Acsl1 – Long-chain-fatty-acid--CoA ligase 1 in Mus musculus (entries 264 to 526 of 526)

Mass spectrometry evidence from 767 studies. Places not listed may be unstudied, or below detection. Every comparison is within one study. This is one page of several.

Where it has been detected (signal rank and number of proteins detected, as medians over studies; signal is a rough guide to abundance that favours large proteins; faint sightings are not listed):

KP-1 cells: no. 2400 of 3600 (1 study)
Th2 cells: no. 3300 of 7200 (2 studies, 3000 to 3600)
peritoneal mast cells: no. 2800 of 4700 (1 study)
T cells: no. 3400 of 6800 (2 studies, 2700 to 4000)
somites: no. 3600 of 7500 (1 study)
anterior presomitic mesoderm: no. 3700 of 7500 (1 study)
cortical neurons (Mus musculus with West Nile virus): no. 3000 of 4800 (1 study)
CD8+ T cells: no. 3700 of 7400 (6 studies, 1900 to 5200)
cortical cultures: no. 2900 of 4200 (1 study)
lymph node T cells: no. 3700 of 7000 (1 study)
marginal zone B cells: no. 3100 of 4900 (1 study)
splenic marginal zone B cells: no. 3100 of 4900 (1 study)
CGR8 cells: no. 3500 of 6000 (1 study)
Th17 cells: no. 3600 of 6000 (1 study)
pancreatic epithelial cells: no. 3400 of 5400 (1 study)
posterior presomitic mesoderm: no. 4000 of 7400 (1 study)
peritoneal exudate cells: no. 3300 of 4700 (1 study)
head: no. 3600 of 5800 (1 study)
spinal cord stem cell cultures: no. 4200 of 7700 (1 study)
E0771 cells: no. 3700 of 6000 (1 study)
spinal cord neural stem cells: no. 3700 of 5400 (1 study)
cytotoxic T cells: no. 4200 of 6700 (4 studies, 2900 to 4400)
tenocytes: no. 4300 of 6200 (1 study)

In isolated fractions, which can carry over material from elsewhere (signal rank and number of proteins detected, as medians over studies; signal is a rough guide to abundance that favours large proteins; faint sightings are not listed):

3T3-L1 adipocytes, lipid droplets: no. 1 of 34 (1 study)
adipocytes, extracellular vesicles: no. 13 of 1800 (1 study)
gonadal white adipocytes, culture medium: no. 28 of 6900 (1 study)
kidney, extracted fraction: no. 23 of 2300 (1 study)
heart, integral membranes: no. 17 of 1100 (1 study)
heart left ventricle, soluble fraction: no. 43 of 3800 (1 study)
liver, cytoplasm: no. 58 of 6600 (1 study)
brown adipose tissue, mitochondria: no. 24 of 1100 (7 studies, 12 to 76)
heart, membranes: no. 48 of 3800 (2 studies, 32 to 63)
primary hepatocytes, insoluble fraction: no. 37 of 2200 (1 study)
liver, mitochondria: no. 33 of 1600 (9 studies, middle half 26 to 52)
heart, decellularized extracellular matrix: no. 42 of 2600 (1 study)
gastrocnemius muscle, soluble fraction: no. 69 of 4300 (1 study)
liver, membranes: no. 64 of 3500 (1 study)
lung, integral membranes: no. 53 of 2200 (1 study)
skeletal muscle, integral membranes: no. 41 of 1100 (1 study)
kidney, integral membranes: no. 55 of 1700 (1 study)
intestine, integral membranes: no. 65 of 1900 (1 study)
urinary bladder, integral membranes: no. 74 of 1800 (1 study)
liver, post-nuclear supernatant: no. 120 of 3800 (1 study)
lung, extracellular vesicles: no. 100 of 2600 (1 study)
brown adipocytes, mitochondria: no. 120 of 3200 (1 study)
heart, mitochondria: no. 66 of 890 (15 studies, middle half 60 to 84)
liver, extracellular matrix: no. 130 of 2800 (1 study)
intestinal organoids, mitochondria: no. 140 of 2700 (1 study)
skeletal muscle, myofibrillar fraction: no. 98 of 1100 (1 study)
liver, nuclear extract: no. 240 of 6500 (1 study)
triceps brachii muscle, myofibrillar fraction: no. 69 of 460 (1 study)
spleen, integral membranes: no. 170 of 2200 (1 study)
skeletal muscle, soluble fraction: no. 220 of 3100 (1 study)
skeletal muscle, mitochondria: no. 79 of 340 (3 studies, 43 to 100)
heart, amyloid fibrils: no. 78 of 310 (1 study)
liver, nucleus: no. 240 of 2800 (1 study)
hippocampus, autophagic vesicles: no. 200 of 1800 (1 study)
skeletal muscle, cytosol: no. 180 of 1500 (1 study)
bone marrow, membranes: no. 490 of 8500 (1 study)
kidney tubular epithelial cells, mitochondria: no. 200 of 1400 (1 study)
forebrain, integral membranes: no. 250 of 1900 (1 study)
kidney, mitochondria: no. 200 of 1100 (2 studies, 190 to 210)
striatum, synaptosomes: no. 590 of 7800 (1 study)
blood plasma, extracellular vesicles: no. 300 of 1500 (1 study)
retina photoreceptor segments, photoreceptor segments: no. 430 of 3000 (1 study)
retina, membranes: no. 510 of 4200 (1 study)
brain, membranes: no. 520 of 3900 (3 studies, 500 to 800)
bone marrow-derived dendritic cells, phagosomes: no. 410 of 2300 (1 study)
cerebral cortex, synaptoneurosomes: no. 810 of 8600 (1 study)
skeletal muscle, insoluble fraction: no. 410 of 1800 (1 study)
retina outer nuclear layer, outer nuclear layer: no. 560 of 3200 (1 study)
primary myoblasts, cytoplasm: no. 620 of 3800 (1 study)
brain, synaptoneurosomes: no. 650 of 4300 (1 study)
J774 macrophages, light membranes: no. 570 of 3100 (1 study)
brain and spinal cord, myelin: no. 810 of 4400 (1 study)
striatum, synaptic membranes: no. 630 of 2400 (1 study)
brain, mitochondria: no. 660 of 2500 (2 studies, 480 to 830)
hippocampus, P2 membrane fraction: no. 710 of 2900 (1 study)
hippocampus, synaptosomes: no. 1100 of 6400 (2 studies, 680 to 1500)
brain, synaptic vesicles: no. 800 of 3100 (1 study)
cerebral cortex, synaptosomes: no. 1200 of 6400 (2 studies, 620 to 1700)
kidney, nuclear extract: no. 1200 of 7200 (1 study)
brain microvessels, microvascular fragments: no. 1400 of 9100 (1 study)
inferior colliculus, synaptosome-enriched P2 fraction: no. 1100 of 4700 (1 study)
lung, nuclear extract: no. 1400 of 7400 (1 study)
cortical neuron soma, soma: no. 1400 of 5800 (1 study)
cortical neuron neurites, neurites: no. 1300 of 4500 (1 study)

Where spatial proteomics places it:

endoplasmic reticulum and golgi apparatus: E14TG2a cells

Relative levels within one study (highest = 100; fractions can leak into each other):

liver mitochondria 100, brown adipose tissue mitochondria 57, heart mitochondria 35, kidney mitochondria 5
right ventricle 100, left ventricle 65, left atrium 45, right atrium 36
heart 100, liver 94, skeletal muscle 58, kidney 57, down to spleen 34
liver 100, kidney 29, brain 14
kidney 100, lung 15, spleen 1, thymus 1
4-cell embryo 100, late 2-cell embryo 97, late 1-cell embryo 88, MII oocytes 87, down to blastocyst 39
liver 100, kidney 21, brain 11
gonadal adipose tissue 100, subcutaneous white adipose tissue 93, heart 44, liver 24, down to large intestine 1
dorsal spinal cord 100, paw skin 52, sciatic nerve 33, dorsal root ganglion 28
fractions of 4T1 cells: blebbisomes 100, motile vesicles 66, 2800 g pellet 22, large extracellular vesicles 12, down to small extracellular vesicles 5

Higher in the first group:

obese vs lean mice, ultracentrifugation-isolated AdEVs [adipocyte-derived extracellular vesicles from epididymal white adipose tissue of male C57BL/6J mice, isolated by ultracentrifugation]: 2.1× (n=4)
obese vs lean mice, SEC-isolated AdEVs [adipocyte-derived extracellular vesicles from epididymal white adipose tissue of male C57BL/6J mice, isolated by size-exclusion chromatography]: 2.2× (n=4)
angiotensin II infusion vs saline [aorta segments of adult male Ldlr-/- mice]: 1.6× (n=48)
TLR9 ligand added vs none, in wild-type B cells stimulated with anti-IgM and anti-CD40 [splenic CD23+ B cells from mice, purified and stimulated in vitro]: 1.8× (n=4)
TLR9 ligand added vs none, in Rock1 knockout B cells stimulated with anti-IgM and anti-CD40 [splenic CD23+ B cells from mice, purified and stimulated in vitro]: 1.7× (n=4)
FOXO inhibitor vs none, both with L-carnitine under mTOR inhibitor for 5 days [single pre-implantation mouse embryos]: 1.5× (n=5)
MHV-A59 infection (16 h) vs mock [GM-CSF-induced bone marrow-derived dendritic cells from mice]: 2.4× (n=3)
LPS (48 h) vs untreated, wild type [bone marrow-derived macrophages from mice]: 2.7× (n=3)
LPS (10 ng/ml, 24 h) vs untreated [bone marrow-derived macrophages differentiated in vitro with M-CSF from C57BL/6J mice]: 3.8× (n=4)
LPS and IFN-gamma (M1-like) vs IL-4 (M2-like) polarisation [bone marrow-derived macrophages from C57BL/6 mice differentiated in culture with M-CSF]: 5.8× (n=3)
PGN4.9 nanoadjuvant vs no nanoadjuvant, in IL-4-polarised macrophages [bone marrow-derived macrophages from C57BL/6 mice differentiated in culture with M-CSF]: 4.6× (n=3)
4 weeks vs 1 week of age [brain of C57BL/6J mice]: 1.8× (n=9)
cold (6 °C) for 3 days vs thermoneutrality (30 °C) [crude mitochondrial fraction from brown adipose tissue of adult mice]: 1.5× (n=3)
cold (6 °C) for 7 days vs thermoneutrality (30 °C) [crude mitochondrial fraction from brown adipose tissue of adult mice]: 1.6× (n=3)
high-fat diet vs normal chow diet [interscapular brown adipose tissue of mice]: 1.3× (n=4)
12 weeks high-fat diet vs chow diet, in wild type [brown adipose tissue of mice]: 1.4× (n=4)
CD3/CD28 activation for 48 h vs non-stimulated, empty vector [primary CD4+ T cells from mice transduced with an empty vector]: 1.8× (n=4)
Ant2 knockout vs wild type [CD8 T cells from spleen of mice]: quantified only in Ant2 knockout (n=5)
Beng50 vs untreated, wild-type cells [cultured mouse cells with wild-type ZNG1]: 1.6× (n=4)
COX10 knockout vs wild type [gastrocnemius muscle of adult male mice]: 1.6× (n=3)
day 4 neutrophils vs day 0 progenitors, control cells [neutrophils differentiated from mouse Hoxb8 cells for 4 days vs mouse Hoxb8 cell-derived progenitors, before differentiation]: 6.7× (n=3)
LPS (24 h) vs untreated, in wild type cells [immortalized adult-derived mouse microglial (IMG) cells]: 3.2× (n=3)
LPS (24 h) vs untreated, in Kdm5b knockout cells [immortalized adult-derived mouse microglial (IMG) cells]: 1.9× (n=3)
Pam3CSK4 (100 ng/mL, 6 h) vs untreated [immortalized bone-marrow-derived macrophages from mice]: 2.2× (n=3)
extracellular Kdo2-lipid A (1 ng/mL, 24 h) vs untreated [immortalized bone-marrow-derived macrophages from mice]: 2.4× (n=3)
transfected Kdo2-lipid A (1 ng/mL, 24 h) vs untreated [immortalized bone-marrow-derived macrophages from mice]: 2.1× (n=3)
Pam3CSK4 priming then transfected Kdo2-lipid A vs untreated [immortalized bone-marrow-derived macrophages from mice]: 3.1× (n=3)
Pam3CSK4 priming then transfected lipid IVa vs untreated [immortalized bone-marrow-derived macrophages from mice]: 2.1× (n=3)
LPS (24 h) vs untreated [immortalized mouse macrophages (wild type)]: 1.8× (n=3)
LPS (24 h) vs untreated, in MARCKS knockout cells [immortalized mouse macrophages with CRISPR MARCKS knockout]: 2.1× (n=3)
differentiated enterocyte-like state (Wnt inhibition with IWP-2) vs crypt-like state (Wnt stimulation with CHIR99021) [mini-gut organoids grown from mouse Lgr5+ intestinal stem cells in Matrigel]: 2.9× (n=3)
differentiated (Wnt inhibition, IWP-2) vs crypt-like (Wnt stimulation, CHIR99021) [mini-gut organoids grown in Matrigel from mouse Lgr5+ intestinal stem cells]: 2.9× (n=3)
Foxn1 overexpression vs GFP control, both in normoxia [cultured mouse keratinocytes co-cultured with dermal fibroblasts]: 1.7×
Foxn1 overexpression vs GFP control, both in hypoxia [cultured mouse keratinocytes co-cultured with dermal fibroblasts]: 1.5×
30% caloric restriction vs ad libitum feeding, both with vehicle [kidney of adult male C57Bl6 mice]: 1.5× (n=5)
4 weeks vs 1 week of age [kidney of C57BL/6J mice]: 2.9× (n=10)
Slc6a6 (TauT) knockout vs wild type [Lin-negative leukemia stem cells sorted from spleens of leukemic mice]: 1.7× (n=5)
IMT vs vehicle, both on a high-fat diet [liver tissue of adult male C57BL/6N mice on a high-fat diet]: 1.8× (n=3)
lanifibranor (30 mg/kg, 21 days) vs vehicle [liver of female Lal-/- (lysosomal acid lipase-deficient) mice]: 4.4× (n=4)
p62 T352A knock-in vs p62 wild type, both with hepatocyte Atg7 knockout [cytoplasmic fraction of livers from 3-month-old C57BL/6 mice]: 2×
Neisseria OMVs (50 µg/mL, 24 h) vs PBS [mouse macrophages in culture]: 4.3× (n=3)
LPS (100 ng/ml, 24 h) vs untrained [macrophages differentiated in culture from mouse Hoxb8 progenitors with M-CSF]: 5.1× (n=4)
poly(I:C) (10 µg/ml, 24 h) vs untrained [macrophages differentiated in culture from mouse Hoxb8 progenitors with M-CSF]: 4.5× (n=4)
IgE, IL-4 and IL-33 vs untreated [cultured primary mouse mast cells]: 1.9× (n=4)
osmotic stress (sucrose 450 mosm/L, 24 h) vs control medium, both mock transfected [mouse embryonic fibroblast (MEF) cells]: 2.1× (n=5)
osmotic stress (sucrose 450 mosm/L, 24 h) vs control medium, both Bpgm knockdown [mouse embryonic fibroblast (MEF) cells]: 1.8× (n=5)
CpG vs mock [MutuDC dendritic cell line from mouse]: 1.6× (n=3)
P0 vs E17 [neocortex lysate of CD-1 mice]: 2.8× (n=3)
postnatal day 5 vs day 2 [oocytes isolated from mouse ovaries]: 1.7× (n=6)
RANKL vs no RANKL, both with M-CSF and arginine [preosteoclasts derived from mouse bone marrow cells cultured with M-CSF]: 2.2× (n=4)
24 h 2D culture of primary hepatocytes vs whole liver [primary hepatocytes isolated from liver of adult male C57BL/6NTac mice and 2D-cultured vs liver of adult male C57BL/6NTac mice]: 2.5× (n=8)
ERK inhibitor (24 h) vs DMSO [primary myoblasts isolated from mouse gastrocnemius muscle and expanded in culture]: 2.1× (n=3)
IFN-γ activation vs resting [phagosomes isolated from RAW264.7 mouse macrophages]: 6.1× (n=3)
high-fat diet vs control diet [subcutaneous white adipose tissue of adult male C57BL/6 mice]: 2.5× (n=6)
high-fat diet in low responders vs control diet [subcutaneous white adipose tissue of adult male C57BL/6 mice]: 2.1× (n=5)
cold (5 °C) vs thermoneutral (30 °C), 3 weeks [subcutaneous white adipose tissue of male C57BL/6J mice]: 2.3× (n=5)
hypoxia vs normoxia, wild type [murine T cells]: 1.7× (n=4)
exercise training vs sedentary [triceps muscle of mice]: 1.5× (n=5)
5% protein vs 20% protein diet, both high-carbohydrate, wild type [white adipose tissue of mice]: 1.5× (n=4)

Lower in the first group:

Lactobacillus reuteri lysate vs untreated, day 8 of differentiation [3T3-L1 adipocytes differentiated in culture]: 3.5× (n=4)
activated vs naive [primary B cells from mouse lymph nodes]: 1.6× (n=3)
anti-IgM + IL-4 (40 h) vs naive [B cells purified from lymph nodes of adult C57BL/6 mice]: 1.7× (n=3)
blastocyst vs full-grown oocyte [blastocysts from C57BL/6J female x PWK/PhJ male mice, cultured in vitro from 8-cell embryos vs full-grown oocytes of C57BL/6J female mice]: 3.7× (n=2)
LPS plus dexamethasone vs LPS alone (24 h) [bone marrow-derived macrophages differentiated in vitro with M-CSF from C57BL/6J mice]: 2.1× (n=4)
Hpb infection (day 14) vs naive, in control mice [duodenum of adult MCPT5WT x ST2f/f littermate control mice]: 1.7× (n=4)
Hpb infection (day 14) vs naive, in mast cell ST2 cKO mice [duodenum of adult MCPT5Cre x ST2f/f mast cell ST2 conditional knockout mice]: 1.6× (n=4)
48 h of epiblast-like cell induction vs untreated [mouse embryonic stem cells (E14TG2a) differentiated towards epiblast-like cells]: 2.5× (n=4)
72 h of epiblast-like cell induction vs untreated [mouse embryonic stem cells (E14TG2a) differentiated towards epiblast-like cells]: 3.3× (n=4)
serum/LIF steady state vs 2iL ground state [mouse E14Tg2a embryonic stem cells]: 3.1× (n=3)
epiblast-like stem cells (72 h) vs 2iL ground state [mouse E14Tg2a embryonic stem cells]: 1.9× (n=3)
2iL to serum/LIF for 3 days vs 2iL [mouse E14Tg2a embryonic stem cells]: 1.6× (n=3)
2iL to serum/LIF for 7 days vs 2iL [mouse E14Tg2a embryonic stem cells]: 1.6× (n=3)
4 weeks high-fat diet then 4 weeks chow vs 8 weeks regular chow [epididymal visceral white adipose tissue of mice]: 2× (n=5)
50 nM rapamycin (40 h) vs DMSO in control cells [mouse EPP2 pancreatic cancer cells with doxycycline-induced Cas9]: 1.8× (n=5)
72 h vs 0 h [mouse embryonic stem cell-derived gastruloids]: 1.7× (n=3)
96 h vs 0 h [mouse embryonic stem cell-derived gastruloids]: 1.8× (n=3)
120 h vs 0 h [mouse embryonic stem cell-derived gastruloids]: 1.9× (n=3)
medium from Atg7 knockout adipocytes vs medium from wild type adipocytes, both on high-fat diet [medium conditioned for 24 h by gonadal white adipose tissue adipocytes from high-fat-diet-fed mice]: 2.8× (n=4)
Bud23 knockout (Mck-Cre) vs Cre-negative littermate control [hearts of 26-day-old Bud23 fl/fl mice]: 1.6× (n=3)
Ssbp1 knockout vs control [ultrapure mitochondria isolated from hearts of 17-week-old mice]: 1.7× (n=5)
heterozygous Chchd10 mutant knock-in vs wild type [heart tissue of mice]: 2.4× (n=4)
Polrmt knockout vs control [Percoll-purified mitochondria from hearts of mice]: 1.5× (n=9)
Tfam knockout vs control [Percoll-purified mitochondria from hearts of mice]: 2.1× (n=2)
Mterf4 knockout vs control [Percoll-purified mitochondria from hearts of mice]: 2.4× (n=4)
Lrpprc knockout vs control [Percoll-purified mitochondria from hearts of mice]: 2.1× (n=3); this study has 2 more such comparisons
Barth syndrome model vs wild type, both given solvent [heart tissue of mice]: 2.5× (n=3)
AAV wild-type Rbm20 vs PBS, in wild-type mice [hearts of mice]: 1.4× (n=4)
Rbm20-R636Q homozygous (DCM) vs wild type, both given PBS [hearts of mice]: 1.3× (n=4)
Rbm20 P635L knock-in vs wild type [NP-40 soluble fraction of left ventricles of 14-17 week old mice]: 1.3× (n=6)
Rbm20 R636Q knock-in vs wild type [NP-40 soluble fraction of left ventricles of 14-17 week old mice]: 1.5× (n=6)
Kdm5b knockout pool vs wild type, both with LPS for 24 h [immortalized adult-derived mouse microglial (IMG) cells]: 1.7× (n=3)
extracellular lipid IVa vs extracellular Kdo2-lipid A (1 ng/mL, 24 h) [immortalized bone-marrow-derived macrophages from mice]: 1.6× (n=3)
unilateral ureteral obstruction vs sham operation [kidney of adult mice]: 19× (n=5)
liver-specific Uox knockout vs control [kidney of mice with hepatocyte-specific Uox deletion and control mice]: 1.8× (n=6)
Apc/Smad4 intestinal cancer cachexia vs wild-type littermates, females [liver of C57BL/6N-background mice]: 2× (n=2)
Apc/Smad4 intestinal cancer cachexia vs wild-type littermates, males [liver of C57BL/6N-background mice]: 2.6× (n=2)
SEKI melanoma xenograft cachexia vs tumour-free controls, females [liver of BALB/c nude mice]: 1.9× (n=2)
SEKI melanoma xenograft cachexia vs tumour-free controls, males [liver of BALB/c nude mice]: 2.3× (n=2)
CCl4 vs olive oil control [liver of male C57BL/6 mice]: 1.6× (n=3)
MYC-driven hepatocellular carcinoma (MYC on) vs normal liver (MYC off) [liver of LAP-tTA/tetO-MYC mice]: 3.7× (n=9)
hepatocyte Tsc1 knockout with RagA GTP vs wild type [livers of adult female mice after 24 h fasting]: 2.5× (n=4)
advanced NASH (fibrotic) vs normal [liver of mice]: 1.7× (n=8)
high-fat diet with ethanol in drinking water vs untreated [peptidisc membrane protein library from liver of mice]: 2× (n=3)
liver-specific Lonp1 knockout vs wild type [liver of mice]: 1.6× (n=3)
hepatocyte-specific Atg7 knockout vs control [cytoplasmic fraction of livers from 3-month-old C57BL/6 mice]: 2.3×
C26 tumour-bearing cachexia vs PBS control, both vehicle-treated [liver of adult male CD2F1 mice]: 2.9× (n=4)
bleomycin vs saline, in Vcan heterozygous mice [lung tissue of mice]: 2.1× (n=3)
bleomycin (21 days) vs PBS, in wild type [lung of adult C57BL/6J mice]: 1.5× (n=3)
4F mini-oocytes (day 21) vs in vivo fully grown oocytes [oocyte-like cells (mini-oocytes) induced in culture from mouse embryonic stem cells vs fully grown oocytes collected from ovaries of mice]: 2.3× (n=3)
8F mini-oocytes (day 21) vs in vivo fully grown oocytes [oocyte-like cells (mini-oocytes) induced in culture from mouse embryonic stem cells vs fully grown oocytes collected from ovaries of mice]: 2.1× (n=3)
rd10 retinal degeneration vs wild type [retinas of young adult C57BL/6J mice raised in the dark until P28 then in cyclic light]: 2× (n=6)
Pkp2 conditional knockout vs control [right ventricle of mice]: 1.9× (n=5)
8 weeks vs 4 weeks of age [spleen of C57BL/6J mice]: 1.5× (n=10)
smooth muscle-specific LRP1 knockout vs wild type [superior mesenteric artery of 14-week-old mice]: 1.9× (n=4)
corneal abrasion (18 h) vs basal, in Pax6+/+ mice [tears of adult female mice]: 1.6× (n=5)

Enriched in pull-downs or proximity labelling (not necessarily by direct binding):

astrocyte TurboID endfoot pull-down vs tdTomato control pull-down, both PBS-injected [streptavidin pull-downs of biotinylated proteins from isolated cortical blood vessels of adult mice with astrocyte-specific AAV expression]: 2.7× (n=3)
astrocyte TurboID endfoot pull-down vs tdTomato control pull-down, both LPS-injected [streptavidin pull-downs of biotinylated proteins from isolated cortical blood vessels of adult mice with astrocyte-specific AAV expression]: 3.6× (n=3)
Tfam-FLAG vs wild-type anti-FLAG pull-down, high-salt buffer [anti-FLAG pull-downs from crude mitochondria of colon of 13-week-old mice]: quantified only in FLAG high salt (n=4)
anti-CerS2 immunoprecipitation from wild-type vs CerS2-null liver [anti-CerS2 immunoprecipitates from liver of mice]: 2.9× (n=9)

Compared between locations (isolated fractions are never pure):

MoVes vs small EVs [extracellular vesicles from mouse 4T1 breast cancer cells]: 14× higher (n=3)
MoVes vs large EVs [extracellular vesicles from mouse 4T1 breast cancer cells]: 4.9× higher (n=3)
isolated brain endothelial cells vs full brain tissue [Mus musculus]: 1.7× higher (n=4)
FnBPA5-positive vs FnBPA5-negative regions [Salmonella-infected cecal mucosa of adult C57BL/6 mice, laser-capture microdissected, day 3 after infection]: 3.5× higher (n=4)
cerebellum vs frontal cortex [Mus musculus]: 1.7× lower (n=8)
dorsal spinal cord vs dorsal root ganglia [Mus musculus]: 3.5× higher (n=6)
cranial vs spinal motor neurons, both untreated at 0 h [Mus musculus]: 2.6× higher (n=2)
BFP-positive vs reporter-negative cells [FACS-sorted cells from mouse embryonic stem cell-derived gastruloids]: 3× higher (n=3)
RFP-positive vs reporter-negative cells [FACS-sorted cells from mouse embryonic stem cell-derived gastruloids]: 1.6× higher (n=3)
heart vs skeletal muscle [Mus musculus]: 1.6× higher (n=4)
crypt region (Paneth cell-enriched) vs smooth muscle [laser-capture microdissected regions of mouse small intestine]: 1.7× higher (n=3)
kidney vs liver [Mus musculus mitochondria]: 16× lower (n=5)
kidney vs brain [Mus musculus]: 2× higher (n=2)
kidney vs brain [Mus musculus]: 1.9× higher (n=2)
kidney vs liver, ZT4 [Mus musculus nuclear extract]: 5.7× lower (n=3)
kidney vs liver, ZT7 [Mus musculus nuclear extract]: 4.5× lower (n=3)
abscess vs cortex, 4 days post infection [Mus musculus]: 4.8× lower (n=3)
Lgr5-high cells vs Lgr5-low cells [Mus musculus]: 2.2× lower (n=12)
liver vs heart [Mus musculus mitochondria]: 2.7× higher (n=5)
lobule layer 8 vs lobule layer 1 [hepatocytes sorted by CD73 and E-cadherin from mouse liver]: 1.6× lower (n=5)
liver vs kidney [Mus musculus]: 1.7× higher (n=4)
liver vs brain [Mus musculus]: 7.2× higher (n=2)
pericentric heterochromatin vs whole nuclei, liver [Mus musculus liver]: 25× lower (n=3)
liver vs brain [Mus musculus]: 9.3× higher (n=2)
lung vs kidney [Mus musculus]: 7.5× lower (n=3)
lung vs liver [Mus musculus membranes]: 3.8× lower (n=3)
lung vs liver, ZT7 [Mus musculus nuclear extract]: 7.7× lower (n=3)
lung vs liver, ZT10 [Mus musculus nuclear extract]: 13× lower (n=3)
pDC vs cDC1 [Mus musculus]: 3.1× higher (n=4)
pDC vs cDC2 [Mus musculus]: 2× higher (n=4)
preCFU-E vs preMegE, both wild type [Mus musculus]: 2.2× higher (n=3)
outer nuclear layer vs photoreceptor segments, in control mice [Mus musculus]: 1.5× lower (n=6)
right atrium vs right ventricle [heart tissue of mice]: 2.8× lower (n=3)
thymus vs spleen [Mus musculus]: 11× lower (n=3)

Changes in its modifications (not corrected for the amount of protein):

S621 phosphorylation (P41216): dexamethasone vs untreated, both insulin-stimulated [mouse 3T3-L1 adipocytes differentiated in culture]: 2.1× lower (n=4)
S621 phosphorylation (P41216): TNF vs untreated, both insulin-stimulated [mouse 3T3-L1 adipocytes differentiated in culture]: 1.6× lower (n=4)
S621 phosphorylation (P41216): dexamethasone vs untreated, both unstimulated [mouse 3T3-L1 adipocytes differentiated in culture]: 2.8× lower (n=4)
S621 phosphorylation (P41216): TNF vs untreated, both unstimulated [mouse 3T3-L1 adipocytes differentiated in culture]: 2× lower (n=4)
S621 phosphorylation (P41216): CIDD-0150612 vs vehicle, both on a high-fat diet with insulin challenge [liver of mice]: 1.8× lower (n=9)
S74 phosphorylation (P41216): chronic insulin vs untreated, both insulin-stimulated [mouse 3T3-L1 adipocytes differentiated in culture]: 4.7× lower (n=4)
S74 phosphorylation (P41216): dexamethasone vs untreated, both insulin-stimulated [mouse 3T3-L1 adipocytes differentiated in culture]: 1.6× lower (n=4)
S74 phosphorylation (P41216): antimycin A vs untreated, both insulin-stimulated [mouse 3T3-L1 adipocytes differentiated in culture]: 1.8× lower (n=4)
T280 phosphorylation (P41216): chronic insulin vs untreated, both insulin-stimulated [mouse 3T3-L1 adipocytes differentiated in culture]: 3.3× lower (n=4)
T280 phosphorylation (P41216): antimycin A vs untreated, both insulin-stimulated [mouse 3T3-L1 adipocytes differentiated in culture]: 3.8× lower (n=4)
T280 phosphorylation (P41216): dexamethasone vs untreated, both unstimulated [mouse 3T3-L1 adipocytes differentiated in culture]: 2× lower (n=4)
T672 phosphorylation (P41216): chronic insulin vs untreated, both insulin-stimulated [mouse 3T3-L1 adipocytes differentiated in culture]: 3.1× lower (n=4)